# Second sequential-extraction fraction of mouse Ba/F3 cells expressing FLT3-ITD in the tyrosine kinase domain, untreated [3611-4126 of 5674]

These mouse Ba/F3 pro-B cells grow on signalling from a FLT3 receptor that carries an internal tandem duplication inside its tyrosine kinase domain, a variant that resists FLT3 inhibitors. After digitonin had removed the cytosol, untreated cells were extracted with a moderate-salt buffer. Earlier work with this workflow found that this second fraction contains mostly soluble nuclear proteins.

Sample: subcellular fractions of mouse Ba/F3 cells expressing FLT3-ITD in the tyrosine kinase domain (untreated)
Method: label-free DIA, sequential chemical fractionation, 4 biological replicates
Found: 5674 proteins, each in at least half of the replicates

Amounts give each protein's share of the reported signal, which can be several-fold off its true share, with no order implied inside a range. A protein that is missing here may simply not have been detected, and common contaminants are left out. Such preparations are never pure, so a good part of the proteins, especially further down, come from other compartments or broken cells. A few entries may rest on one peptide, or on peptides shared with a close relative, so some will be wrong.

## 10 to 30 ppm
gene,protein
1110059E24Rik,
1600014C10Rik,
4931406C07Rik,
4931428L18Rik,
Aar2,Protein AAR2 homolog
Aars2,"Alanine--tRNA ligase, mitochondrial"
Aatf,Protein AATF
Abl1,Tyrosine-protein kinase ABL1
Abl2,Tyrosine-protein kinase ABL2
Acadvl,"Very long-chain specific acyl-CoA dehydrogenase, mitochondrial"
Acot13,Acyl-coenzyme A thioesterase 13
Acot8,Acyl-coenzyme A thioesterase 8
Acot9,"Acyl-coenzyme A thioesterase 9, mitochondrial"
Acox1,Peroxisomal acyl-coenzyme A oxidase 1
Acss2,"Acetyl-coenzyme A synthetase, cytoplasmic"
Actb,"Actin, cytoplasmic 1"
Adnp2,Activity-dependent neuroprotector homeobox protein 2
Aff2,AF4/FMR2 family member 2
Agl,
Ago1,Protein argonaute-1
Akr7a2,Aflatoxin B1 aldehyde reductase member 2
Alas1,"5-aminolevulinate synthase, non-specific, mitochondrial"
Aldh16a1,Aldehyde dehydrogenase family 16 member A1
Alpl,"Alkaline phosphatase, tissue-nonspecific isozyme"
Ankle2,Ankyrin repeat and LEM domain-containing protein 2
Ankmy2,Ankyrin repeat and MYND domain-containing protein 2
Ap1s2,AP-1 complex subunit sigma-2
Ap5b1,AP-5 complex subunit beta-1
Arhgap25,Rho GTPase-activating protein 25
Armc6,Armadillo repeat-containing protein 6
Armh3,Armadillo-like helical domain-containing protein 3
Aspscr1,Tether containing UBX domain for GLUT4
Atad5,ATPase family AAA domain-containing protein 5
Atp5po,"ATP synthase peripheral stalk subunit OSCP, mitochondrial"
Atp6ap2,Renin receptor
Atp6v1d,V-type proton ATPase subunit D
Atxn7l1,Ataxin-7-like protein 1
Atxn7l2,
Aven,Cell death regulator Aven
Bag1,BAG family molecular chaperone regulator 1
Bag4,BAG family molecular chaperone regulator 4
Bahd1,Bromo adjacent homology domain-containing 1 protein
Bcap31,B-cell receptor-associated protein 31
Bcat2,"Branched-chain-amino-acid aminotransferase, mitochondrial"
Bckdhb,"2-oxoisovalerate dehydrogenase subunit beta, mitochondrial"
Bcl10,B-cell lymphoma/leukemia 10
Bcl2l1,Bcl-2-like protein 1
Bcl2l13,Bcl-2-like protein 13
Becn1,Beclin-1
Bicd1,Protein bicaudal D homolog 1
Bin3,Bridging integrator 3
Birc6,Dual E2 ubiquitin-conjugating enzyme/E3 ubiquitin-protein ligase BIRC6
Bloc1s3,Biogenesis of lysosome-related organelles complex 1 subunit 3
Bloc1s5,Biogenesis of lysosome-related organelles complex 1 subunit 5
Bloc1s6,Biogenesis of lysosome-related organelles complex 1 subunit 6
Bmi1,Polycomb complex protein BMI-1
Bnip1,Vesicle transport protein SEC20
Bphl,Serine hydrolase BPHL
Brd1,Bromodomain-containing protein 1
Brix1,Ribosome biogenesis protein BRX1 homolog
Brox,BRO1 domain-containing protein BROX
Bud13,BUD13 homolog
Capn2,Calpain-2 catalytic subunit
Card9,Caspase recruitment domain-containing protein 9
Cask,Peripheral plasma membrane protein CASK
Casp2,Caspase-2
Ccdc102a,Coiled-coil domain-containing protein 102A
Ccdc137,Coiled-coil domain-containing protein 137
Ccdc174,Coiled-coil domain-containing protein 174
Ccdc186,Coiled-coil domain-containing protein 186
Ccdc71,Coiled-coil domain-containing protein 71
Ccdc86,Coiled-coil domain-containing protein 86
Ccdc91,Coiled-coil domain-containing protein 91
Ccm2,Cerebral cavernous malformations protein 2 homolog
Ccnt2,Cyclin-T2
Ccny,Cyclin-Y
Cdc123,Translation initiation factor eIF2 assembly protein
Cdc45,Cell division control protein 45 homolog
Cdk10,Cyclin-dependent kinase 10
Cdk17,Cyclin-dependent kinase 17
Cdk19,Cyclin-dependent kinase 19
Cdk4,Cyclin-dependent kinase 4
Cemip2,Cell surface hyaluronidase
Cenpq,Centromere protein Q
Chd9,Chromodomain-helicase-DNA-binding protein 9
Chp1,Calcineurin B homologous protein 1
Ciao3,Cytosolic iron-sulfur assembly component 3
Ckap2l,Cytoskeleton-associated protein 2-like
Clec2d,C-type lectin domain family 2 member D
Cln5,Bis(monoacylglycero)phosphate synthase CLN5
Clpx,"ATP-dependent clpX-like chaperone, mitochondrial"
Cmip,C-Maf-inducing protein
Cnot8,CCR4-NOT transcription complex subunit 8
Cnp,"2',3'-cyclic-nucleotide 3'-phosphodiesterase"
Col15a1,Collagen alpha-1(XV) chain
Col4a3bp,
Comt,Catechol O-methyltransferase
Cpd,Carboxypeptidase D
Cr1l,Complement component receptor 1-like protein
Creld2,Protein disulfide isomerase Creld2
Crtc1,CREB-regulated transcription coactivator 1
Csgalnact2,Chondroitin sulfate N-acetylgalactosaminyltransferase 2
Csnk1e,Casein kinase I isoform epsilon
Ctdp1,RNA polymerase II subunit A C-terminal domain phosphatase
Ctnna2,Catenin alpha-2
Cuedc2,CUE domain-containing protein 2
Cul4a,Cullin-4A
Cul5,Cullin-5
Cxxc5,CXXC-type zinc finger protein 5
D8Ertd738e,Leydig cell tumor 10 kDa protein homolog
Dap,Death-associated protein 1
Dap3,Small ribosomal subunit protein mS29
Dars2,"Aspartate--tRNA ligase, mitochondrial"
Dbf4,Protein DBF4 homolog A
Dcaf8,DDB1- and CUL4-associated factor 8
Ddx11,ATP-dependent DNA helicase DDX11
Ddx60,
Dennd3,DENN domain-containing protein 3
Depdc7,DEP domain-containing protein 7
Dgcr8,Microprocessor complex subunit DGCR8
Dglucy,"D-glutamate cyclase, mitochondrial"
Dhcr24,Delta(24)-sterol reductase
Dhx34,Probable ATP-dependent RNA helicase DHX34
Dhx40,Probable ATP-dependent RNA helicase DHX40
Dis3l2,DIS3-like exonuclease 2
Dnajb4,DnaJ homolog subfamily B member 4
Dnph1,5-hydroxymethyl-dUMP N-hydrolase
Dpf3,Zinc finger protein DPF3
Dtnbp1,Dysbindin
Dxo,Decapping and exoribonuclease protein
E2f3,Transcription factor E2F3
E2f6,Transcription factor E2F6
E2f8,Transcription factor E2F8
Ect2,Protein ECT2
Eef1akmt1,EEF1A lysine methyltransferase 1
Elp1,Elongator complex protein 1
Elp2,Elongator complex protein 2
Elp3,Elongator complex protein 3
Elp4,Elongator complex protein 4
Enpp4,Bis(5'-adenosyl)-triphosphatase enpp4
Epc2,Enhancer of polycomb homolog 2
Epm2aip1,EPM2A-interacting protein 1
Epsti1,Epithelial-stromal interaction protein 1
Ergic2,Endoplasmic reticulum-Golgi intermediate compartment protein 2
Ergic3,Endoplasmic reticulum-Golgi intermediate compartment protein 3
Erich1,
Esco2,N-acetyltransferase ESCO2
Esyt2,Extended synaptotagmin-2
Evpl,Envoplakin
F10,Coagulation factor X
Fadd,FAS-associated death domain protein
Fam120b,Constitutive coactivator of peroxisome proliferator-activated receptor gamma
Fam168a,Protein FAM168A
Fbxo11,F-box only protein 11
Fdps,Farnesyl pyrophosphate synthase
Fem1b,Protein fem-1 homolog B
Fgfr1op,
Fgfr1op2,FGFR1 oncogene partner 2 homolog
Fignl1,Fidgetin-like protein 1
Flot1,Flotillin-1
Flt3,Receptor-type tyrosine-protein kinase FLT3
Fnta,Protein farnesyltransferase/geranylgeranyltransferase type-1 subunit alpha
Fv1,Friend virus susceptibility protein 1
Gabpb2,GA-binding protein subunit beta-2
Galnt1,Polypeptide N-acetylgalactosaminyltransferase 1
Gatd3a,
Gcsh,"Glycine cleavage system H protein, mitochondrial"
Gemin4,
Gemin5,Gem-associated protein 5
Gli2,Zinc finger protein GLI2
Gltp,Glycolipid transfer protein
Gm32717,
Gmfg,Glia maturation factor gamma
Gmpr,GMP reductase 1
Gna13,Guanine nucleotide-binding protein subunit alpha-13
Gpatch4,G patch domain-containing protein 4
Gpn1,GPN-loop GTPase 1
Gps2,G protein pathway suppressor 2
Gpx1,Glutathione peroxidase 1
Grb7,Growth factor receptor-bound protein 7
Gstz1,Maleylacetoacetate isomerase
Gzf1,GDNF-inducible zinc finger protein 1
Gzmc,Granzyme C
Haspin,Serine/threonine-protein kinase haspin
Hat1,Histone acetyltransferase type B catalytic subunit
Haus2,HAUS augmin-like complex subunit 2
Hbp1,HMG box-containing protein 1
Hdhd2,Haloacid dehalogenase-like hydrolase domain-containing protein 2
Hdhd5,Haloacid dehalogenase-like hydrolase domain-containing 5
Heatr5a,HEAT repeat-containing protein 5A
Hectd1,E3 ubiquitin-protein ligase HECTD1
Helz,Probable helicase with zinc finger domain
Helz2,3'-5' exoribonuclease HELZ2
Hibch,"3-hydroxyisobutyryl-CoA hydrolase, mitochondrial"
Hinfp,Histone H4 transcription factor
Hmbs,Porphobilinogen deaminase
Hmgcl,"Hydroxymethylglutaryl-CoA lyase, mitochondrial"
Hmgxb4,
Hmox2,Heme oxygenase 2
Htt,Huntingtin
Idh1,Isocitrate dehydrogenase [NADP] cytoplasmic
Idua,Alpha-L-iduronidase
Ift20,Intraflagellar transport protein 20 homolog
Igf1r,Insulin-like growth factor 1 receptor
Il3ra,Interleukin-3 receptor subunit alpha
Ino80,Chromatin-remodeling ATPase INO80
Ino80c,INO80 complex subunit C
Ipo9,Importin-9
Irf5,Interferon regulatory factor 5
Isca2,"Iron-sulfur cluster assembly 2 homolog, mitochondrial"
Isg20,Interferon-stimulated gene 20 kDa protein
Itgb1bp1,Integrin beta-1-binding protein 1
Itpr3,"Inositol 1,4,5-trisphosphate-gated calcium channel ITPR3"
Jade1,Protein Jade-1
Kdm5c,Lysine-specific demethylase 5C
Kif14,Kinesin-like protein KIF14
Kif1bp,
Kmt2b,Histone-lysine N-methyltransferase 2B
Kras,GTPase KRas
Kri1,Protein KRI1 homolog
Lamc1,Laminin subunit gamma-1
Lamtor3,Ragulator complex protein LAMTOR3
Ldlr,Low-density lipoprotein receptor
Lgals9,Galectin-9
Lgmn,Legumain
Lin52,Protein lin-52 homolog
Lrif1,Ligand-dependent nuclear receptor-interacting factor 1
Lrmp,
Lrrk1,Leucine-rich repeat serine/threonine-protein kinase 1
Lsm10,U7 snRNA-associated Sm-like protein LSm10
Ltv1,Protein LTV1 homolog
Lxn,Latexin
Lyz1,Lysozyme C-1
Lzic,Protein LZIC
Mak16,Protein MAK16 homolog
Man1a2,"Mannosyl-oligosaccharide 1,2-alpha-mannosidase IB"
Man2a1,Alpha-mannosidase 2
Man2a2,Alpha-mannosidase 2x
Map1lc3b,Microtubule-associated protein 1 light chain 3 beta
Map3k7,Mitogen-activated protein kinase kinase kinase 7
Mcph1,Microcephalin
Med13l,Mediator of RNA polymerase II transcription subunit 13-like
Mettl18,Histidine protein methyltransferase 1 homolog
Mfge8,Lactadherin
Mier3,Mesoderm induction early response protein 3
Mmtag2,Multiple myeloma tumor-associated protein 2 homolog
Mon1b,Vacuolar fusion protein MON1 homolog B
Mon2,Protein MON2 homolog
Mov10,Putative helicase MOV-10
Mpst,3-mercaptopyruvate sulfurtransferase
Mrpl11,Large ribosomal subunit protein uL11m
Mrpl21,Large ribosomal subunit protein bL21m
Mrpl38,Large ribosomal subunit protein mL38
Mrpl40,Large ribosomal subunit protein mL40
Mrpl50,Large ribosomal subunit protein mL50
Mrps15,Small ribosomal subunit protein uS15m
Mrps2,Small ribosomal subunit protein uS2m
Msantd2,Myb/SANT-like DNA-binding domain-containing protein 2
Msantd4,Myb/SANT-like DNA-binding domain-containing protein 4
Msl3,MSL complex subunit 3
Msto1,Protein misato homolog 1
Mtf2,Metal-response element-binding transcription factor 2
Mtif2,"Translation initiation factor IF-2, mitochondrial"
Mtmr1,Phosphatidylinositol-3-phosphate phosphatase MTMR1
Mtmr2,"Phosphatidylinositol-3,5-bisphosphate 3-phosphatase MTMR2"
Naa38,"N-alpha-acetyltransferase 38, NatC auxiliary subunit"
Nabp1,SOSS complex subunit B2
Nagpa,N-acetylglucosamine-1-phosphodiester alpha-N-acetylglucosaminidase
Nat2,Arylamine N-acetyltransferase 2
Ncoa4,Nuclear receptor coactivator 4
Ndufab1,"Acyl carrier protein, mitochondrial"
Nek9,Serine/threonine-protein kinase Nek9
Nenf,Neudesin
Nfkb1,Nuclear factor NF-kappa-B p105 subunit
Nfx1,Transcriptional repressor NF-X1
Ngdn,Neuroguidin
Nif3l1,NIF3-like protein 1
Nit2,Omega-amidase NIT2
Nkrf,NF-kappa-B-repressing factor
Nktr,NK-tumor recognition protein
Nmral1,NmrA-like family domain-containing protein 1
Noc3l,Nucleolar complex protein 3 homolog
Nol12,Nucleolar protein 12
Nol4l,Nucleolar protein 4-like
Nol6,Nucleolar protein 6
Npepl1,Probable aminopeptidase NPEPL1
Nprl2,GATOR1 complex protein NPRL2
Nr3c1,Glucocorticoid receptor
Nras,GTPase NRas
Nrip1,Nuclear receptor-interacting protein 1
Nsa2,Ribosome biogenesis protein NSA2 homolog
Nthl1,Endonuclease III-like protein 1
Nubp1,Cytosolic Fe-S cluster assembly factor NUBP1
Nudt18,8-oxo-dGDP phosphatase NUDT18
Nudt3,Diphosphoinositol polyphosphate phosphohydrolase 1
Nudt9,"ADP-ribose pyrophosphatase, mitochondrial"
Numbl,Numb-like protein
Nup37,Nucleoporin Nup37
Nup43,Nucleoporin Nup43
Oas3,2'-5'-oligoadenylate synthase 3
Oga,Protein O-GlcNAcase
Orai1,Calcium release-activated calcium channel protein 1
Osbpl3,Oxysterol-binding protein-related protein 3
Pabpc6,
Padi2,Protein-arginine deiminase type-2
Pan2,PAN2-PAN3 deadenylation complex catalytic subunit Pan2
Parp9,Protein mono-ADP-ribosyltransferase PARP9
Paxx,Protein PAXX
Pccb,"Propionyl-CoA carboxylase beta chain, mitochondrial"
Pdcd7,Programmed cell death protein 7
Pde12,"2',5'-phosphodiesterase 12"
Pde6a,"Rod cGMP-specific 3',5'-cyclic phosphodiesterase subunit alpha"
Peak1,Inactive tyrosine-protein kinase PEAK1
Pef1,Peflin
Peli1,E3 ubiquitin-protein ligase pellino homolog 1
Pepd,Xaa-Pro dipeptidase
Pex5,Peroxisomal targeting signal 1 receptor
Pfkfb3,
Phf14,PHD finger protein 14
Phldb1,Pleckstrin homology-like domain family B member 1
Pithd1,PITH domain-containing protein 1
Plcl2,Inactive phospholipase C-like protein 2
Plekhf2,Pleckstrin homology domain-containing family F member 2
Plekho2,Pleckstrin homology domain-containing family O member 2
Plin3,Perilipin-3
Pmpca,Mitochondrial-processing peptidase subunit alpha
Pnpt1,"Polyribonucleotide nucleotidyltransferase 1, mitochondrial"
Pofut1,GDP-fucose protein O-fucosyltransferase 1
Polr3a,
Polr3b,DNA-directed RNA polymerase III subunit RPC2
Polr3c,DNA-directed RNA polymerase III subunit RPC3
Pop4,Ribonuclease P protein subunit p29
Ppm1b,Protein phosphatase 1B
Ppp1r14b,Protein phosphatase 1 regulatory subunit 14B
Ppp1r35,Protein phosphatase 1 regulatory subunit 35
Ppp2r5d,
Ppp3cb,Serine/threonine-protein phosphatase 2B catalytic subunit beta isoform
Ppp6r1,Serine/threonine-protein phosphatase 6 regulatory subunit 1
Prkca,Protein kinase C alpha type
Prkra,Interferon-inducible double-stranded RNA-dependent protein kinase activator A
Proser1,Proline and serine-rich protein 1
Prrc2b,Protein PRRC2B
Psd4,PH and SEC7 domain-containing protein 4
Psmg1,Proteasome assembly chaperone 1
Psrc1,Proline/serine-rich coiled-coil protein 1
Ptcd3,Small ribosomal subunit protein mS39
Ptgr2,Prostaglandin reductase 2
Ptpn9,Tyrosine-protein phosphatase non-receptor type 9
Ptpra,Receptor-type tyrosine-protein phosphatase alpha
Pttg1,Securin
Pttg1ip,Pituitary tumor-transforming gene 1 protein-interacting protein
Pus7l,Pseudouridylate synthase PUS7L
Pxn,Paxillin
Qser1,Glutamine and serine-rich protein 1
R3hdm4,R3H domain-containing protein 4
Rab11fip1,Rab11 family-interacting protein 1
Rad1,Cell cycle checkpoint protein RAD1
Rad17,Cell cycle checkpoint protein RAD17
Rai1,Retinoic acid-induced protein 1
Ranbp9,Ran-binding protein 9
Rap2a,Ras-related protein Rap-2a
Rap2c,Ras-related protein Rap-2c
Rasa2,Ras GTPase-activating protein 2
Rbm4b,RNA-binding protein 4B
Rela,Transcription factor p65
Reps1,RalBP1-associated Eps domain-containing protein 1
Resf1,Retroelement silencing factor 1
Rexo4,RNA exonuclease 4
Rfx7,DNA-binding protein RFX7
Rgs18,Regulator of G-protein signaling 18
Rgs3,Regulator of G-protein signaling 3
Rictor,Rapamycin-insensitive companion of mTOR
Rmi1,RecQ-mediated genome instability protein 1
Rnasel,2-5A-dependent ribonuclease
Rnpepl1,Aminopeptidase RNPEPL1
Rp2,Protein XRP2
Rpf2,Ribosome production factor 2 homolog
Rps19bp1,Active regulator of SIRT1
Rps6ka5,Ribosomal protein S6 kinase alpha-5
Rps6kc1,Ribosomal protein S6 kinase delta-1
Rtel1,Regulator of telomere elongation helicase 1
Rufy1,RUN and FYVE domain-containing protein 1
Rwdd1,RWD domain-containing protein 1
Rwdd4,RWD domain-containing protein 4
S100pbp,S100P-binding protein
Samd9l,Sterile alpha motif domain-containing protein 9-like
Satb2,DNA-binding protein SATB2
Scamp1,Secretory carrier-associated membrane protein 1
Scamp2,Secretory carrier-associated membrane protein 2
Scamp4,Secretory carrier-associated membrane protein 4
Scly,Selenocysteine lyase
Scrn3,Secernin-3
Sdsl,Serine dehydratase-like
Sema4d,Semaphorin-4D
Sfmbt2,Scm-like with four MBT domains protein 2
Sh3glb2,Endophilin-B2
Sipa1l3,Signal-induced proliferation-associated 1-like protein 3
Six5,Homeobox protein SIX5
Slc18a2,Synaptic vesicular amine transporter
Slfn8,Schlafen family member 8
Smyd3,Histone-lysine N-methyltransferase SMYD3
Snrnp48,U11/U12 small nuclear ribonucleoprotein 48 kDa protein
Snrpb,Small nuclear ribonucleoprotein-associated protein B
Snx4,Sorting nexin-4
Snx7,Sorting nexin-7
Sort1,Sortilin
Sprtn,DNA-dependent metalloprotease SPRTN
Spta1,"Spectrin alpha chain, erythrocytic 1"
Sptbn2,
Srcap,
Srf,Serum response factor
Srpk2,SRSF protein kinase 2
Sssca1,
St3gal4,"CMP-N-acetylneuraminate-beta-galactosamide-alpha-2,3-sialyltransferase 4"
Stambp,STAM-binding protein
Stat6,Signal transducer and transcription activator 6
Stk17b,Serine/threonine-protein kinase 17B
Stk25,Serine/threonine-protein kinase 25
Strip1,Striatin-interacting protein 1
Strn,Striatin
Strn3,Striatin-3
Stt3b,Dolichyl-diphosphooligosaccharide--protein glycosyltransferase subunit STT3B
Stx16,Syntaxin-16
Stx4,Syntaxin-4
Stx6,Syntaxin-6
Stx8,Syntaxin-8
Sumf1,Formylglycine-generating enzyme
Supv3l1,"ATP-dependent RNA helicase SUPV3L1, mitochondrial"
Syn2,Synapsin-2
Synrg,Synergin gamma
Tab1,TGF-beta-activated kinase 1 and MAP3K7-binding protein 1
Taco1,Translational activator of cytochrome c oxidase 1
Tarbp1,tRNA (guanosine(18)-2'-O)-methyltransferase TARBP1
Tars2,"Threonine--tRNA ligase, mitochondrial"
Tasp1,Threonine aspartase 1
Tbc1d2b,TBC1 domain family member 2B
Tbc1d9b,TBC1 domain family member 9B
Tbcb,Tubulin-folding cofactor B
Tbcc,Tubulin-specific chaperone C
Tbp,TATA-box-binding protein
Tbrg4,FAST kinase domain-containing protein 4
Tcf25,Ribosome quality control complex subunit TCF25
Tcf3,Transcription factor E2-alpha
Tdg,G/T mismatch-specific thymine DNA glycosylase
Tenm1,Teneurin-1
Tent4b,Terminal nucleotidyltransferase 4B
Terf1,Telomeric repeat-binding factor 1
Tgs1,Trimethylguanosine synthase
Thada,tRNA (32-2'-O)-methyltransferase regulator THADA
Thumpd3,tRNA (guanine(6)-N(2))-methyltransferase THUMP3
Tiprl,TIP41-like protein
Tjp3,Tight junction protein ZO-3
Tm4sf4,Transmembrane 4 L6 family member 4
Tm9sf4,Transmembrane 9 superfamily member 4
Tmem237,Transmembrane protein 237
Tmem33,Transmembrane protein 33
Tmem59,Transmembrane protein 59
Togaram1,TOG array regulator of axonemal microtubules protein 1
Top3a,DNA topoisomerase 3-alpha
Tor1aip2,
Trappc13,Trafficking protein particle complex subunit 13
Trappc9,Trafficking protein particle complex subunit 9
Trex1,Three-prime repair exonuclease 1
Trim27,Zinc finger protein RFP
Trim44,Tripartite motif-containing protein 44
Trmt1,tRNA (guanine(26)-N(2))-dimethyltransferase
Trmt61a,tRNA (adenine(58)-N(1))-methyltransferase catalytic subunit TRMT61A
Trove2,
Ttc37,
Ttc39b,Tetratricopeptide repeat protein 39B
Ttf1,Transcription termination factor 1
Tubal3,Tubulin alpha chain-like 3
Tube1,Tubulin epsilon chain
Twf1,Twinfilin-1
Txndc9,Thioredoxin domain-containing protein 9
Txnl4b,Thioredoxin-like protein 4B
Uba3,NEDD8-activating enzyme E1 catalytic subunit
Uba5,Ubiquitin-like modifier-activating enzyme 5
Ube2j1,Ubiquitin-conjugating enzyme E2 J1
Ube2z,Ubiquitin-conjugating enzyme E2 Z
Ube3b,Ubiquitin-protein ligase E3B
Ube3c,Ubiquitin-protein ligase E3C
Ubl7,Ubiquitin-like protein 7
Ubn1,Ubinuclein-1
Ubr4,E3 ubiquitin-protein ligase UBR4
Ubr5,E3 ubiquitin-protein ligase UBR5
Unc119,Protein unc-119 homolog A
Ung,Uracil-DNA glycosylase
Urb1,Nucleolar pre-ribosomal-associated protein 1
Usp15,Ubiquitin carboxyl-terminal hydrolase 15
Usp24,Ubiquitin carboxyl-terminal hydrolase 24
Usp25,Ubiquitin carboxyl-terminal hydrolase 25
Usp47,Ubiquitin carboxyl-terminal hydrolase 47
Usp9x,Ubiquitin carboxyl-terminal hydrolase 9X
Vps37c,Vacuolar protein sorting-associated protein 37C
Vps4a,Vacuolar protein sorting-associated protein 4A
Vps8,Vacuolar protein sorting-associated protein 8 homolog
Yipf5,Protein YIPF5
Zbtb12,
Zbtb8os,Protein archease
Zbtb9,Zinc finger and BTB domain-containing protein 9
Zc3h10,Zinc finger CCCH domain-containing protein 10
Zc3h7b,
Zcchc4,rRNA N(6)-adenosine-methyltransferase ZCCHC4
Zcrb1,Zinc finger CCHC-type and RNA-binding motif-containing protein 1
Zdhhc13,Palmitoyltransferase ZDHHC13
Zfand6,AN1-type zinc finger protein 6
Zfp384,
Zfpl1,Zinc finger protein-like 1
Zmat3,Zinc finger matrin-type protein 3
Znf385a,Zinc finger protein 385A
Znf568,Zinc finger protein 568
Znf592,Zinc finger protein 592
Znf608,Zinc finger protein 608
Znf687,Zinc finger protein 687
Zw10,Centromere/kinetochore protein zw10 homolog